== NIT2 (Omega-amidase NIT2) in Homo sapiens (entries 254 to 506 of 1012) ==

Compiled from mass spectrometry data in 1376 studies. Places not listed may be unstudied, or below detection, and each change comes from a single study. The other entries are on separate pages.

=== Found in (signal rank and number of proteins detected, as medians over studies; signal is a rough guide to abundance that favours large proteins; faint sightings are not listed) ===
• adrenal gland [#1200 of 6300 (3 studies, 740 to 1500)]
• LGG275 astrocytoma cells [#1100 of 5300 (1 study)]
• CaOV3 cells [#1100 of 5000 (1 study)]
• bronchial epithelial cells [#920 of 3700 (3 studies, 920 to 1300)]
• BT-549 cells [#1200 of 5900 (4 studies, 770 to 1600)]
• U-87 MG cells [#1300 of 7400 (3 studies, 850 to 2100)]
• gastric cancer cell lines [#1300 of 7500 (1 study)]
• HFFF-TERT fibroblasts (Homo sapiens with human cytomegalovirus) [#1200 of 5800 (1 study)]
• iPSC-derived microglia [#1000 of 4800 (4 studies, 910 to 1200)]
• osteosarcoma cells [#1300 of 7100 (1 study)]
• iPSC-derived macrophages [#1000 of 4500 (4 studies, 440 to 2300)]
• monocyte-derived mature dendritic cells (Homo sapiens with Human alphaherpesvirus 2) [#950 of 3900 (1 study)]
• osteoblasts [#1300 of 7100 (1 study)]
• A375R cells [#1200 of 5600 (1 study)]
• glioblastoma tumor [#860 of 3100 (1 study)]
• monocyte-derived macrophages [#1100 of 5000 (8 studies, middle half 1100 to 1300)]
• thoracic aorta [#1300 of 6800 (1 study)]
• monocyte-derived mature dendritic cells [#960 of 3900 (1 study)]
• H292 cells [#630 of 1700 (1 study)]
• intestinal epithelial cell monolayers [#1200 of 5500 (1 study)]
• MM.1S cells [#1200 of 5600 (8 studies, middle half 1100 to 1300)]
• occipital artery [#1000 of 4200 (1 study)]
• germinal vesicle oocytes [#1200 of 6000 (1 study)]
• left ventricle [#1100 of 5000 (5 studies, 580 to 1500)]
• breast tumor [#1000 of 4100 (7 studies, 380 to 1200)]
• Calu-3 cells [#1400 of 7400 (2 studies, 1100 to 1600)]
• myocardium [#830 of 2800 (1 study)]
• keratinocytes [#1000 of 4100 (6 studies, 840 to 1300)]
• MOLT-4 cells [#1200 of 5600 (2 studies, 1100 to 1200)]
• lymphoblastoid cells [#940 of 3600 (2 studies, 830 to 1100)]
• colorectal cancer organoids [#1200 of 6200 (3 studies, 690 to 1600)]
• telencephalic organoids [#1200 of 5900 (1 study)]
• pancreatic duct-like organoids [#1100 of 5200 (2 studies)]
• cultured cancer cells [#1400 of 8300 (1 study)]
• lung adenocarcinoma cells [#1300 of 7100 (2 studies, 720 to 1900)]
• ileum [#940 of 3500 (1 study)]
• AC16 cells (Homo sapiens with Severe acute respiratory syndrome coronavirus 2) [#1000 of 4400 (1 study)]
• OCI-AML5 cells [#1200 of 5900 (1 study)]
• BT-20 cells [#1200 of 6000 (2 studies, 920 to 1500)]
• NCH82 cells [#800 of 2600 (1 study)]
• alveolar type 2 epithelial cells [#800 of 2600 (1 study)]
• retina [#1000 of 4100 (2 studies, 750 to 1300)]
• pericytes (Homo sapiens with Severe acute respiratory syndrome coronavirus 2) [#1300 of 6500 (1 study)]
• colorectal adenoma [#1200 of 5200 (2 studies, 970 to 1300)]
• 2-cell embryo [#1200 of 6100 (1 study)]
• imBMEP-A cells [#950 of 3500 (1 study)]
• tumor interstitial fluid [#600 of 1400 (2 studies, 340 to 850)]
• UM-UC-3 cells [#1000 of 4100 (2 studies, 750 to 1300)]
• MCF7-TR cells [#900 of 3100 (1 study)]
• pericytes (Homo sapiens with Human immunodeficiency virus 1 with Severe acute respiratory syndrome coronavirus 2) [#1300 of 6500 (1 study)]
• tonsil [#970 of 3600 (2 studies, 770 to 1200)]
• entorhinal cortex [#1100 of 4800 (1 study)]
• uterine fluid [#800 of 2400 (1 study)]
• dermis [#810 of 2500 (2 studies, 760 to 860)]
• epidermis of skin equivalent [#980 of 3700 (1 study)]
• NCI-H292 cells [#730 of 2000 (1 study)]
• KURAMOCHI cells [#1200 of 5100 (1 study)]
• K029A cells [#1300 of 6600 (1 study)]
• NB4 cells [#1100 of 4900 (2 studies, 1100 to 1200)]
• HCC1937 cells [#1000 of 4100 (1 study)]
• HaCaT cells [#930 of 3200 (8 studies, middle half 640 to 1000)]
• dorsolateral prefrontal cortex [#870 of 2800 (1 study)]
• enteroids [#1300 of 6300 (1 study)]
• NCI-H838 cells [#920 of 3100 (1 study)]
• MCF-7 cells [#1100 of 4200 (35 studies, middle half 790 to 1300)]
• 1321N1 cells [#1700 of 11000 (1 study)]
• KG-1a cells [#1300 of 6000 (1 study)]
• HT-29 cells [#1400 of 7100 (6 studies, 940 to 2400)]
• HCCLM3 cells [#1300 of 5800 (1 study)]
• colon organoids [#950 of 3300 (3 studies, 600 to 1100)]
• MIA PaCa-2 cells [#1200 of 5200 (12 studies, middle half 1000 to 1400)]
• colorectal tumor [#1000 of 4000 (5 studies, 760 to 1200)]
• parietal cortex [#1000 of 3700 (1 study)]
• cancer-associated fibroblasts [#1400 of 6700 (2 studies, 1300 to 1400)]
• bronchoalveolar lavage fluid [#740 of 2000 (3 studies, 520 to 950)]
• Ramos cells [#1100 of 4500 (5 studies, 640 to 2400)]
• RPMI-8226 cells [#1300 of 6200 (2 studies, 780 to 1800)]
• perirhinal cortex [#1200 of 4900 (1 study)]
• acute myeloid leukemia cells [#1100 of 4300 (1 study)]
• SW48 cells [#970 of 3400 (1 study)]
• SiHa cells (Homo sapiens with Human papillomavirus type 16) [#1000 of 3900 (1 study)]
• skin dermal-epidermal junction [#510 of 920 (1 study)]
• HGEK-16 gingival keratinocytes (Homo sapiens with Aggregatibacter aphrophilus with Aggregatibacter actinomycetemcomitans) [#960 of 3300 (1 study)]
• NCI-H2030 cells [#1300 of 5600 (2 studies, 930 to 1600)]
• THP-1 cells (Homo sapiens with Semliki Forest virus) [#1200 of 4900 (1 study)]
• double-positive cells [#1300 of 5800 (1 study)]
• rectal cancer [#1100 of 4000 (1 study)]
• synovial membrane [#1400 of 7000 (1 study)]
• SH-SY5Y cells [#1500 of 7500 (13 studies, middle half 1300 to 1900)]
• MRC-5 cells [#1200 of 4700 (2 studies, 600 to 1700)]
• renal proximal tubular epithelial cells (Homo sapiens with BK polyomavirus) [#1500 of 7500 (1 study)]
• differentiated neural progenitor cells [#1300 of 5900 (1 study)]
• KG-1 cells [#1300 of 6000 (1 study)]
• transplanted colon organoids [#1200 of 4700 (1 study)]
• RMG-1 cells [#860 of 2500 (1 study)]
• SEM cells [#1500 of 8100 (1 study)]
• heart left ventricle [#940 of 3100 (5 studies, 660 to 1400)]
• bone marrow mesenchymal progenitor cells [#1000 of 3500 (1 study)]
• Ewing sarcoma xenograft tumors (Homo sapiens with Mus musculus) [#1300 of 5600 (1 study)]
• BLM cells [#1500 of 7700 (1 study)]
• NCI-H660 cells [#1700 of 9500 (1 study)]
• dental pulp [#500 of 870 (1 study)]
• THP-1 cells [#1100 of 4400 (19 studies, middle half 960 to 1300)]
• MEL202 R625G-DEG cells [#1500 of 7900 (1 study)]
• OKF6/TERT1 cells [#1100 of 4100 (1 study)]
• pancreas [#1000 of 3600 (6 studies, 820 to 1600)]
• MDA-MB-415 cells [#1100 of 4000 (1 study)]
• BJ-5ta cells [#1400 of 6400 (1 study)]
• SK-OV-3 cells [#1100 of 3900 (5 studies, 1000 to 1400)]
• coronary artery endothelial cells [#1100 of 3900 (4 studies, 860 to 1200)]
• mature monocyte-derived dendritic cells (Homo sapiens with human herpesvirus 2) [#1100 of 3800 (1 study)]
• pancreatic ductal adenocarcinoma xenograft (Homo sapiens with Mus musculus) [#920 of 2800 (1 study)]
• small airway [#890 of 2600 (1 study)]
• H4 neuroglioma cells [#1000 of 3500 (1 study)]
• HGEK-16 gingival keratinocytes [#960 of 3100 (1 study)]
• infrarenal aorta [#840 of 2300 (1 study)]
• HT-1080 cells [#1200 of 5000 (5 studies, 990 to 1900)]
• pancreatic islets [#1200 of 4700 (3 studies, 720 to 1300)]
• A549-ACE2 cells [#1300 of 5700 (3 studies, 1300 to 1700)]
• IGROV1 cells [#1300 of 5200 (1 study)]
• prostate tumor xenograft [#680 of 1500 (1 study)]
• naive pluripotent stem cells [#1100 of 4300 (1 study)]
• OMM2.5 cells [#1000 of 3400 (1 study)]
• H226 cells [#980 of 3100 (1 study)]
• CD34+ bone marrow cells [#1100 of 4100 (1 study)]
• OECM-1 cells [#1400 of 6700 (1 study)]
• MelJuSo cells [#1200 of 5000 (2 studies, 1000 to 1500)]
• sweat [#530 of 920 (2 studies, 520 to 550)]
• DKFZ-BT40 cells [#1300 of 5600 (1 study)]
• THP-1 macrophages [#1200 of 4800 (9 studies, middle half 1100 to 1400)]
• motor cortex [#970 of 3000 (1 study)]
• SK-N-BE(2)-C cells [#1200 of 4700 (1 study)]
• NALM-6 cells [#1600 of 8100 (1 study)]
• WM-266-4 cells [#870 of 2500 (1 study)]
• pancreatic stellate cells [#900 of 2600 (2 studies, 600 to 1200)]
• CD4+CCR6+ T cells [#1200 of 5000 (1 study)]
• stem cell-derived islets [#1200 of 4700 (1 study)]
• UPMD2 cells [#1000 of 3200 (1 study)]
• HEL cells [#1300 of 5500 (1 study)]
• renal proximal tubular epithelial cells [#1500 of 7500 (1 study)]
• interventricular septum [#1300 of 5400 (1 study)]
• glioblastoma stem cells [#1000 of 3400 (1 study)]
• KM12L4a cells [#1300 of 5600 (1 study)]
• Hs 578T cells [#1300 of 5600 (2 studies, 740 to 1900)]
• OV231 cells [#1500 of 7200 (1 study)]
• HPNE cells [#1300 of 4900 (1 study)]
• OVSAHO cells [#1300 of 5000 (1 study)]
• stem cell-derived cardiomyocyte aggregates [#1100 of 4000 (1 study)]
• heart [#1100 of 3500 (4 studies, 560 to 1300)]
• H1299 cells [#1500 of 7300 (3 studies, 780 to 2100)]
• metastatic pancreatic ductal adenocarcinoma tumor [#1500 of 7000 (1 study)]
• COR-L24 cells [#1700 of 8500 (1 study)]
• glomerulus [#770 of 1800 (4 studies, 570 to 1400)]
• gingival crevicular fluid (Homo sapiens with microbial community) [#890 of 2500 (1 study)]
• SQ20B cells [#1000 of 3200 (1 study)]
• lens [#540 of 880 (2 studies, 530 to 540)]
• SUM159PT cells [#1400 of 5600 (5 studies, 1000 to 1600)]
• JJN-3 cells [#1700 of 8400 (1 study)]
• endothelial colony forming cells [#1700 of 8300 (1 study)]
• bone marrow leukemic blasts [#850 of 2200 (1 study)]
• pleura [#1400 of 5500 (1 study)]
• MDA-MB-231 cells [#1200 of 4600 (36 studies, middle half 1000 to 1400)]
• peripheral blood leukemia cells [#1400 of 5600 (3 studies, 1100 to 1500)]
• wound fluid [#500 of 750 (1 study)]
• SK-MEL-239 cells [#1300 of 4700 (1 study)]
• giant cell tumor of bone cells [#1500 of 7000 (1 study)]
• MKL-1 cells (Homo sapiens with Merkel cell polyomavirus) [#1100 of 3900 (1 study)]
• HCA2 fibroblasts [#820 of 2000 (1 study)]
• cerebral cortex [#1400 of 5500 (5 studies, 920 to 1600)]
• OVCAR-3 cells [#1700 of 8700 (2 studies, 1100 to 2300)]
• right atrial appendage [#1200 of 3900 (1 study)]
• SKOV3-IP1 cells [#1500 of 6300 (1 study)]
• SK-MEL-147 cells [#1600 of 8000 (1 study)]
• U251 cells [#1400 of 5400 (3 studies, 1200 to 1500)]
• amygdala [#770 of 1700 (1 study)]
• LM3 cells [#1300 of 5300 (1 study)]
• ocular surface [#740 of 1600 (1 study)]
• peripheral blood mononuclear cells [#1400 of 6100 (4 studies, 880 to 1700)]
• T-ALL cells [#1600 of 7500 (1 study)]
• proximal tubular epithelial cells [#1500 of 6400 (1 study)]
• cerebral organoids [#1400 of 5700 (8 studies, middle half 1100 to 2300)]
• MKN cells [#880 of 2200 (1 study)]
• lung endothelial cells [#1700 of 8500 (1 study)]
• SNU-423 cells [#1500 of 6600 (1 study)]
• Merkel cell carcinoma xenograft tumor (Homo sapiens with Mus musculus) [#1900 of 11000 (1 study)]
• intestinal organoid monolayers (Homo sapiens with microbial community) [#1500 of 6300 (1 study)]
• A-498 cells [#1400 of 5300 (2 studies, 1300 to 1400)]
• DU145 cells [#1500 of 6200 (2 studies)]
• CA1 region of hippocampus [#1400 of 5300 (1 study)]
• AGS cells [#1400 of 5300 (3 studies, 1300 to 1400)]
• induced hepatocytes [#1400 of 5900 (1 study)]
• neurons [#1400 of 5800 (1 study)]
• OE19 cells [#1100 of 3200 (1 study)]
• pancreatic tumor [#1300 of 5100 (4 studies, 100 to 1600)]
• bronchial epithelial cells (Homo sapiens with Severe acute respiratory syndrome coronavirus 2) [#1400 of 5400 (1 study)]
• ES-2 cells [#1300 of 4800 (1 study)]
• A549 cells (Homo sapiens with Human adenovirus C serotype 5) [#1400 of 5600 (1 study)]
• Huh7 cells [#1600 of 7300 (10 studies, middle half 1300 to 2000)]
• 22Rv1 cells [#1400 of 5100 (8 studies, middle half 1100 to 1400)]
• Hs68 cells [#640 of 1200 (1 study)]
• colon mucosa [#1200 of 3700 (4 studies, 1100 to 1500)]
• bronchial epithelial cells (Homo sapiens with Severe acute respiratory syndrome-related coronavirus) [#1400 of 5400 (1 study)]
• HFE cells [#780 of 1700 (1 study)]
• PL45 cells [#950 of 2500 (1 study)]
• A549-ACE2 cells (Homo sapiens with Severe acute respiratory syndrome coronavirus 2) [#1400 of 5700 (3 studies, 1200 to 1700)]
• vertebra [#1400 of 5700 (1 study)]
• skeletal muscle fibers [#920 of 2300 (4 studies, 740 to 1400)]
• C-28/I2 cells [#1200 of 3800 (1 study)]
• SW620 cells [#1500 of 6500 (5 studies, 1400 to 2300)]
• bone marrow [#1200 of 3800 (2 studies, 990 to 1400)]
• brain [#1300 of 4500 (4 studies, 880 to 1900)]
• BeWo b30 cells [#1200 of 4000 (1 study)]
• lentoid bodies [#1800 of 8700 (1 study)]
• frontal lobe [#1000 of 3000 (1 study)]
• esophagus [#1100 of 3400 (5 studies, 820 to 2100)]
• Huh7 cells (Homo sapiens with MERS coronavirus) [#1600 of 6900 (1 study)]
• fibroblasts (Homo sapiens with Murine respirovirus) [#1600 of 7300 (1 study)]
• T24 cells [#1300 of 4400 (4 studies, 950 to 1400)]
• Hs 766T cells [#940 of 2400 (2 studies, 780 to 1100)]
• bone marrow mesenchymal stromal cells [#1300 of 4800 (2 studies, 840 to 1800)]
• BE(2)-C cells [#1400 of 5400 (2 studies, 1200 to 1600)]
• KGN cells [#1200 of 4100 (3 studies, 840 to 1500)]
• SK-BR-3 cells [#1400 of 5600 (3 studies, 1200 to 2600)]
• lymph node perfusate [#740 of 1500 (1 study)]
• NT2-D1 cells [#1300 of 4800 (1 study)]
• Capan-2 cells [#950 of 2400 (3 studies, 730 to 1200)]
• white matter [#1100 of 3100 (4 studies, 730 to 1500)]
• meibomian gland carcinoma cells [#1200 of 3800 (1 study)]
• glioblastoma cells [#1400 of 5000 (6 studies, 700 to 2000)]
• SK-N-BE(2) cells [#1600 of 6600 (2 studies, 1300 to 1800)]
• Mono-Mac-6 cells [#1500 of 6000 (1 study)]
• HMEC-1 cells [#1100 of 3300 (1 study)]
• carotid artery [#900 of 2200 (1 study)]
• SCC13 cells [#1300 of 4400 (1 study)]
• KYSE-270 cells [#1800 of 8300 (1 study)]
• thyroid [#880 of 2000 (2 studies, 760 to 990)]
• iPSC-derived endothelial cells [#1600 of 6700 (1 study)]
• induced regulatory T cells [#1100 of 3500 (1 study)]
• monocytes (Homo sapiens with Zika virus) [#1000 of 2800 (1 study)]
• AMO-1 cells [#1200 of 3900 (2 studies, 870 to 1600)]
• HMC3 cells [#1800 of 8100 (2 studies, 1200 to 2300)]
• soleus muscle [#1300 of 4700 (2 studies, 1000 to 1700)]
• lung tumor [#1400 of 4700 (5 studies, 690 to 1800)]
• blood outgrowth endothelial cells [#1800 of 8300 (1 study)]
• meningioma [#910 of 2100 (1 study)]
• liver endothelial cells [#1800 of 8400 (1 study)]
• EBC-1 cells [#1400 of 5000 (2 studies, 1100 to 1700)]
• visceral adipose tissue [#940 of 2300 (3 studies, 350 to 1400)]
• colon [#1300 of 4400 (7 studies, 760 to 1800)]
• A549-ACE2 cells (Homo sapiens with Severe acute respiratory syndrome-related coronavirus) [#1500 of 5700 (1 study)]
• femoral artery [#1200 of 3600 (1 study)]
• tumor pericytes [#1500 of 5600 (1 study)]
• skin [#1100 of 2900 (13 studies, middle half 610 to 1200)]